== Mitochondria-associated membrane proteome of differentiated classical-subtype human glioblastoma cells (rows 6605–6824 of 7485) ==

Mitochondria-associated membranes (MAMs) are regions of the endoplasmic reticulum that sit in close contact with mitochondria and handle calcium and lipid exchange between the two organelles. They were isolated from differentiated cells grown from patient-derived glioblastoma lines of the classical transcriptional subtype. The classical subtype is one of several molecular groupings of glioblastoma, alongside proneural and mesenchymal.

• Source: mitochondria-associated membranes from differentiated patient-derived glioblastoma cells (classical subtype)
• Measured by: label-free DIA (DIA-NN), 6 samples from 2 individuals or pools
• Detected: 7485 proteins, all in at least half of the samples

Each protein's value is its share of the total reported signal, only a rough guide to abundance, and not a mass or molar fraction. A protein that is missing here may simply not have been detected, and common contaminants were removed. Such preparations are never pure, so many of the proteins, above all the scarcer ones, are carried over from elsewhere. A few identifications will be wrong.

• SPRED2, Sprouty-related, EVH1 domain-containing protein 2 — 2.9 ppm
• TMEM185B, Transmembrane protein 185B — 2.9 ppm
• TNKS, Poly [ADP-ribose] polymerase tankyrase-1 — 2.9 ppm
• LENG8, Leukocyte receptor cluster member 8 — 2.9 ppm
• TRAK1, Trafficking kinesin-binding protein 1 — 2.9 ppm
• ZNF93, Zinc finger protein 93 — 2.9 ppm
• CHUK, Inhibitor of nuclear factor kappa-B kinase subunit alpha — 2.9 ppm
• PFKFB2, 6-phosphofructo-2-kinase/fructose-2,6-bisphosphatase 2 — 2.9 ppm
• ZNF407, Zinc finger protein 407 — 2.9 ppm
• CIBAR1, CBY1-interacting BAR domain-containing protein 1 — 2.8 ppm
• RIN1, Ras and Rab interactor 1 — 2.8 ppm
• NHEJ1, Non-homologous end-joining factor 1 — 2.8 ppm
• ATG13, Autophagy-related protein 13 — 2.8 ppm
• BUB1B, Mitotic checkpoint serine/threonine-protein kinase BUB1 beta — 2.8 ppm
• DHX40, Probable ATP-dependent RNA helicase DHX40 — 2.8 ppm
• RNASET2, Ribonuclease T2 — 2.8 ppm
• HLCS, Biotin--protein ligase — 2.8 ppm
• KLHL22, Kelch-like protein 22 — 2.8 ppm
• MAGI3, Membrane-associated guanylate kinase, WW and PDZ domain-containing protein 3 — 2.8 ppm
• MPV17, Mitochondrial inner membrane protein Mpv17 — 2.8 ppm
• TRAF4, TNF receptor-associated factor 4 — 2.8 ppm
• CPEB4, Cytoplasmic polyadenylation element-binding protein 4 — 2.8 ppm
• RAD23A, UV excision repair protein RAD23 homolog A — 2.8 ppm
• TECPR2, Tectonin beta-propeller repeat-containing protein 2 — 2.8 ppm
• STK11, Serine/threonine-protein kinase STK11 — 2.8 ppm
• ZNF358, Zinc finger protein 358 — 2.8 ppm
• IFT81, Intraflagellar transport protein 81 homolog — 2.8 ppm
• RBSN, Rabenosyn-5 — 2.8 ppm
• GAS7, Growth arrest-specific protein 7 — 2.8 ppm
• FAM120B, Constitutive coactivator of peroxisome proliferator-activated receptor gamma — 2.8 ppm
• RNPC3, RNA-binding region-containing protein 3 — 2.8 ppm
• HSD17B8, (3R)-3-hydroxyacyl-CoA dehydrogenase — 2.8 ppm
• TGFBRAP1, Transforming growth factor-beta receptor-associated protein 1 — 2.8 ppm
• DRAP1, Dr1-associated corepressor — 2.8 ppm
• FRRS1, Ferric-chelate reductase 1 — 2.8 ppm
• HMGXB4, HMG domain-containing protein 4 — 2.8 ppm
• MPP7, MAGUK p55 subfamily member 7 — 2.8 ppm
• KIF5C, Kinesin heavy chain isoform 5C — 2.8 ppm
• USP34, Ubiquitin carboxyl-terminal hydrolase 34 — 2.8 ppm
• FBH1, F-box DNA helicase 1 — 2.8 ppm
• PDXP, Chronophin — 2.8 ppm
• EGLN1, Egl nine homolog 1 — 2.8 ppm
• SPC25, Kinetochore protein Spc25 — 2.8 ppm
• CD302, CD302 antigen — 2.8 ppm
• MELK, Maternal embryonic leucine zipper kinase — 2.8 ppm
• AKAP5, A-kinase anchor protein 5 — 2.8 ppm
• SLC35D2, Nucleotide sugar transporter SLC35D2 — 2.8 ppm
• PPP1R7, Protein phosphatase 1 regulatory subunit 7 — 2.7 ppm
• PPP3CB, Serine/threonine-protein phosphatase 2B catalytic subunit beta isoform — 2.7 ppm
• PRICKLE2, Prickle-like protein 2 — 2.7 ppm
• TXNDC9, Thioredoxin domain-containing protein 9 — 2.7 ppm
• BRD9, Bromodomain-containing protein 9 — 2.7 ppm
• SLC25A42, Mitochondrial coenzyme A transporter SLC25A42 — 2.7 ppm
• NT5C, 5'(3')-deoxyribonucleotidase, cytosolic type — 2.7 ppm
• CCS, Copper chaperone for superoxide dismutase — 2.7 ppm
• TMEM143, Transmembrane protein 143 — 2.7 ppm
• MAFB, Transcription factor MafB — 2.7 ppm
• SPPL3, Signal peptide peptidase-like 3 — 2.7 ppm
• MYSM1, Deubiquitinase MYSM1 — 2.7 ppm
• AP4B1, AP-4 complex subunit beta-1 — 2.7 ppm
• USP31, Ubiquitin carboxyl-terminal hydrolase 31 — 2.7 ppm
• CRACD, Capping protein-inhibiting regulator of actin dynamics — 2.7 ppm
• BTD, Biotinidase — 2.7 ppm
• SEMA4F, Semaphorin-4F — 2.7 ppm
• NOVA2, RNA-binding protein Nova-2 — 2.7 ppm
• ABHD3, Phospholipase ABHD3 — 2.7 ppm
• SENP7, Sentrin-specific protease 7 — 2.7 ppm
• POLE2, DNA polymerase epsilon subunit 2 — 2.7 ppm
• COMMD7, COMM domain-containing protein 7 — 2.7 ppm
• H2BC1, Histone H2B type 1-A — 2.7 ppm
• UBE4B, Ubiquitin conjugation factor E4 B — 2.7 ppm
• PPP6R2, Serine/threonine-protein phosphatase 6 regulatory subunit 2 — 2.7 ppm
• ZNF146, Zinc finger protein OZF — 2.7 ppm
• MADD, MAP kinase-activating death domain protein — 2.7 ppm
• NSUN3, tRNA (cytosine(34)-C(5))-methyltransferase, mitochondrial — 2.7 ppm
• MED21, Mediator of RNA polymerase II transcription subunit 21 — 2.7 ppm
• PDLIM3, PDZ and LIM domain protein 3 — 2.6 ppm
• GRK5, G protein-coupled receptor kinase 5 — 2.6 ppm
• HEATR5A, HEAT repeat-containing protein 5A — 2.6 ppm
• S1PR2, Sphingosine 1-phosphate receptor 2 — 2.6 ppm
• CBR3, Carbonyl reductase [NADPH] 3 — 2.6 ppm
• NUAK1, NUAK family SNF1-like kinase 1 — 2.6 ppm
• ELP3, Elongator complex protein 3 — 2.6 ppm
• ADH5, Alcohol dehydrogenase class-3 — 2.6 ppm
• ING1, Inhibitor of growth protein 1 — 2.6 ppm
• CACHD1, VWFA and cache domain-containing protein 1 — 2.6 ppm
• PAQR3, Progestin and adipoQ receptor family member 3 — 2.6 ppm
• L3MBTL2, Lethal(3)malignant brain tumor-like protein 2 — 2.6 ppm
• MAP2K7, Dual specificity mitogen-activated protein kinase kinase 7 — 2.6 ppm
• ARHGAP11A, Rho GTPase-activating protein 11A — 2.6 ppm
• GARRE1, Granule associated Rac and RHOG effector protein 1 — 2.6 ppm
• HS6ST2, Heparan-sulfate 6-O-sulfotransferase 2 — 2.6 ppm
• ZPR1, Zinc finger protein ZPR1 — 2.6 ppm
• CIB1, Calcium and integrin-binding protein 1 — 2.6 ppm
• RIC1, Guanine nucleotide exchange factor subunit RIC1 — 2.6 ppm
• GAN, Gigaxonin — 2.6 ppm
• ZC3H4, Zinc finger CCCH domain-containing protein 4 — 2.6 ppm
• NTN4, Netrin-4 — 2.6 ppm
• MPHOSPH6, M-phase phosphoprotein 6 — 2.6 ppm
• KCTD12, BTB/POZ domain-containing protein KCTD12 — 2.6 ppm
• PRADC1, Protease-associated domain-containing protein 1 — 2.6 ppm
• NBPF8/NBPF10, NBPF family member NBPF8 — 2.6 ppm
• OTULIN, Ubiquitin thioesterase otulin — 2.6 ppm
• USP32, Ubiquitin carboxyl-terminal hydrolase 32 — 2.6 ppm
• SETD2, Histone-lysine N-methyltransferase SETD2 — 2.6 ppm
• ZNF827, Zinc finger protein 827 — 2.6 ppm
• PTPRD, Receptor-type tyrosine-protein phosphatase delta — 2.6 ppm
• ANKRD28, Serine/threonine-protein phosphatase 6 regulatory ankyrin repeat subunit A — 2.6 ppm
• BLOC1S1, Biogenesis of lysosome-related organelles complex 1 subunit 1 — 2.6 ppm
• LAMB3, Laminin subunit beta-3 — 2.6 ppm
• AARSD1, Alanyl-tRNA editing protein Aarsd1 — 2.6 ppm
• TSPAN5, Tetraspanin-5 — 2.5 ppm
• NHLRC3, NHL repeat-containing protein 3 — 2.5 ppm
• SPRYD3, SPRY domain-containing protein 3 — 2.5 ppm
• IREB2, Iron-responsive element-binding protein 2 — 2.5 ppm
• RPP38, Ribonuclease P protein subunit p38 — 2.5 ppm
• LTBP3, Latent-transforming growth factor beta-binding protein 3 — 2.5 ppm
• FEM1B, Protein fem-1 homolog B — 2.5 ppm
• PPT2, Lysosomal thioesterase PPT2 — 2.5 ppm
• MED22, Mediator of RNA polymerase II transcription subunit 22 — 2.5 ppm
• LCP1, Plastin-2 — 2.5 ppm
• MEGF6, Multiple epidermal growth factor-like domains protein 6 — 2.5 ppm
• AAGAB, Alpha- and gamma-adaptin-binding protein p34 — 2.5 ppm
• DCP1A, mRNA-decapping enzyme 1A — 2.5 ppm
• GGA2, ADP-ribosylation factor-binding protein GGA2 — 2.5 ppm
• TENT2, Poly(A) RNA polymerase GLD2 — 2.5 ppm
• RMI1, RecQ-mediated genome instability protein 1 — 2.5 ppm
• PPP1R12B, Protein phosphatase 1 regulatory subunit 12B — 2.5 ppm
• GATD1, Glutamine amidotransferase-like class 1 domain-containing protein 1 — 2.5 ppm
• GNAZ, Guanine nucleotide-binding protein G(z) subunit alpha — 2.5 ppm
• SETD9, SET domain-containing protein 9 — 2.5 ppm
• UNC13B, Protein unc-13 homolog B — 2.5 ppm
• DICER1, Endoribonuclease Dicer — 2.5 ppm
• SNRPC, U1 small nuclear ribonucleoprotein C — 2.5 ppm
• DEF8, Differentially expressed in FDCP 8 homolog — 2.5 ppm
• ABHD15, Protein ABHD15 — 2.5 ppm
• UBE3A, Ubiquitin-protein ligase E3A — 2.5 ppm
• HSPA2, Heat shock-related 70 kDa protein 2 — 2.5 ppm
• MEMO1, Protein MEMO1 — 2.5 ppm
• TBC1D17, TBC1 domain family member 17 — 2.5 ppm
• TMEM164, Transmembrane protein 164 — 2.5 ppm
• ABI3BP, Target of Nesh-SH3 — 2.5 ppm
• BCAS3, BCAS3 microtubule associated cell migration factor — 2.5 ppm
• EMSY, BRCA2-interacting transcriptional repressor EMSY — 2.4 ppm
• BABAM1, BRISC and BRCA1-A complex member 1 — 2.4 ppm
• KCMF1, E3 ubiquitin-protein ligase KCMF1 — 2.4 ppm
• GPR161, G-protein coupled receptor 161 — 2.4 ppm
• C1S, Complement C1s subcomponent — 2.4 ppm
• NAE1, NEDD8-activating enzyme E1 regulatory subunit — 2.4 ppm
• ABRAXAS2, BRISC complex subunit Abraxas 2 — 2.4 ppm
• TAF1C, TATA box-binding protein-associated factor RNA polymerase I subunit C — 2.4 ppm
• CLEC2B, C-type lectin domain family 2 member B — 2.4 ppm
• TARBP2, RISC-loading complex subunit TARBP2 — 2.4 ppm
• GEN1, Flap endonuclease GEN homolog 1 — 2.4 ppm
• KMT5A, N-lysine methyltransferase KMT5A — 2.4 ppm
• STRIP2, Striatin-interacting protein 2 — 2.4 ppm
• EME1, Structure-specific endonuclease subunit EME1 — 2.4 ppm
• TIAM1, Rho guanine nucleotide exchange factor TIAM1 — 2.4 ppm
• ABHD2, Monoacylglycerol lipase ABHD2 — 2.4 ppm
• SLC19A2, Thiamine transporter 1 — 2.4 ppm
• MED27, Mediator of RNA polymerase II transcription subunit 27 — 2.4 ppm
• AMMECR1, Nuclear protein AMMECR1 — 2.4 ppm
• MON1A, Vacuolar fusion protein MON1 homolog A — 2.4 ppm
• NCKAP5L, Nck-associated protein 5-like — 2.4 ppm
• GORASP1, Golgi reassembly-stacking protein 1 — 2.4 ppm
• DENND5B, DENN domain-containing protein 5B — 2.4 ppm
• SLC66A3, Solute carrier family 66 member 3 — 2.4 ppm
• MTERF2, Transcription termination factor 2, mitochondrial — 2.4 ppm
• RELB, Transcription factor RelB — 2.4 ppm
• ZC2HC1A, Zinc finger C2HC domain-containing protein 1A — 2.4 ppm
• DTL, Denticleless protein homolog — 2.4 ppm
• LSM2, U6 snRNA-associated Sm-like protein LSm2 — 2.4 ppm
• JADE1, Protein Jade-1 — 2.4 ppm
• CUL7, Cullin-7 — 2.4 ppm
• SAYSD1, SAYSvFN domain-containing protein 1 — 2.4 ppm
• SDE2, Splicing regulator SDE2 — 2.4 ppm
• MAGEC2, Melanoma-associated antigen C2 — 2.4 ppm
• ELP2, Elongator complex protein 2 — 2.4 ppm
• PI15, Peptidase inhibitor 15 — 2.4 ppm
• DOK1, Docking protein 1 — 2.4 ppm
• LDAF1, Lipid droplet assembly factor 1 — 2.4 ppm
• CC2D2A, Coiled-coil and C2 domain-containing protein 2A — 2.4 ppm
• RARA, Retinoic acid receptor alpha — 2.4 ppm
• TRMT1, tRNA (guanine(26)-N(2))-dimethyltransferase — 2.3 ppm
• SMG5, Nonsense-mediated mRNA decay factor SMG5 — 2.3 ppm
• DMXL1, DmX-like protein 1 — 2.3 ppm
• ENC1, Ectoderm-neural cortex protein 1 — 2.3 ppm
• NAPEPLD, N-acyl-phosphatidylethanolamine-hydrolyzing phospholipase D — 2.3 ppm
• PDP2, [Pyruvate dehydrogenase [acetyl-transferring]]-phosphatase 2, mitochondrial — 2.3 ppm
• RUNX3, Runt-related transcription factor 3 — 2.3 ppm
• KIF3B, Kinesin-like protein KIF3B — 2.3 ppm
• SS18, Protein SSXT — 2.3 ppm
• MIER1, Mesoderm induction early response protein 1 — 2.3 ppm
• SDC3, Syndecan-3 — 2.3 ppm
• MAOB, Amine oxidase [flavin-containing] B — 2.3 ppm
• NAA35, N-alpha-acetyltransferase 35, NatC auxiliary subunit — 2.3 ppm
• SP140L, Nuclear body protein SP140-like protein — 2.3 ppm
• MMADHC, Cobalamin trafficking protein CblD — 2.3 ppm
• POLR3F, DNA-directed RNA polymerase III subunit RPC6 — 2.3 ppm
• RNF25, E3 ubiquitin-protein ligase RNF25 — 2.3 ppm
• PDCD7, Programmed cell death protein 7 — 2.3 ppm
• ZNF724, Zinc finger protein 724 — 2.3 ppm
• C1R, Complement C1r subcomponent — 2.3 ppm
• TBXA2R, Thromboxane A2 receptor — 2.3 ppm
• SNX15, Sorting nexin-15 — 2.3 ppm
• OGFR, Opioid growth factor receptor — 2.3 ppm
• DCLK2, Serine/threonine-protein kinase DCLK2 — 2.3 ppm
• MYO9A, Unconventional myosin-IXa — 2.3 ppm
• SEZ6L2, Seizure 6-like protein 2 — 2.3 ppm
• MAP3K11, Mitogen-activated protein kinase kinase kinase 11 — 2.2 ppm
• TENT4B, Terminal nucleotidyltransferase 4B — 2.2 ppm
• RAB3A, Ras-related protein Rab-3A — 2.2 ppm
• DSCC1, Sister chromatid cohesion protein DCC1 — 2.2 ppm
• RHOD, Rho-related GTP-binding protein RhoD — 2.2 ppm
• TARBP1, tRNA (guanosine(18)-2'-O)-methyltransferase TARBP1 — 2.2 ppm
• BIRC5, Baculoviral IAP repeat-containing protein 5 — 2.2 ppm
• SMAP2, Stromal membrane-associated protein 2 — 2.2 ppm
• SDHAF3, Succinate dehydrogenase assembly factor 3, mitochondrial — 2.2 ppm
• GFOD1, Glucose-fructose oxidoreductase domain-containing protein 1 — 2.2 ppm
• ICE1, Little elongation complex subunit 1 — 2.2 ppm